Caenorhabditis elegans Glutaredoxin 3 (glrx-3)

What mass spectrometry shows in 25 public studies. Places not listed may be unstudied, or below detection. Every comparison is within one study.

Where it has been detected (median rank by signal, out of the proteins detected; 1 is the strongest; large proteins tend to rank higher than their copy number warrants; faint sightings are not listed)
- adult worm	#180 of 2100 (1 study)
- whole body	#780 of 5100 (5 studies, 430 to 1400)
- larva	#740 of 3300 (1 study)
- dauer larva	#750 of 3100 (1 study)
- embryo	#650 of 1900 (1 study)
- whole organism	#970 of 4100 (6 studies, 820 to 1200)
- whole animal	#1100 of 4700 (4 studies, 820 to 1200)
- young adult	#1400 of 5200 (2 studies, 940 to 1900)
- gonad	#1100 of 2500 (1 study)
- intestine	#1100 of 2100 (1 study)
- L4 larva	#1100 of 1700 (1 study)

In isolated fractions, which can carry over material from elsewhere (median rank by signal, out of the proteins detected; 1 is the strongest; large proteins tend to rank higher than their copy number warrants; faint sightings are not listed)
- whole-animal lysate, insoluble fraction	#500 of 2700 (1 study)
- whole animal, insoluble fraction	#690 of 3900 (1 study)
- whole-animal lysate, soluble fraction	#850 of 4000 (1 study)

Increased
- added Sip1 vs no added chaperone — soluble fraction of lysate from non-synchronized hsp-17 deletion Caenorhabditis elegans heated at 37 °C — 1.5x (n=4)
- daf-2(e1370) vs wild type, both at day 15 of adulthood — whole adult C. elegans worms — 1.5x (n=4)

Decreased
- added Sip1 vs no added chaperone — insoluble fraction of lysate from non-synchronized hsp-17 deletion Caenorhabditis elegans heated at 37 °C — 2.4x (n=4)

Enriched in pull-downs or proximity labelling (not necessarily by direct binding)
- anti-Lys48-linked polyubiquitin IP vs anti-FLAG control IP — immunoprecipitates from wild-type Caenorhabditis elegans at day 5 of adulthood — quantified only in K48 polyUb IP (n=3)
- TurboID::PRG-1 pull-down vs TurboID::PIE-1 3'UTR control — TurboID proximity-labelling pull-downs from adult Caenorhabditis elegans — 10x (n=3)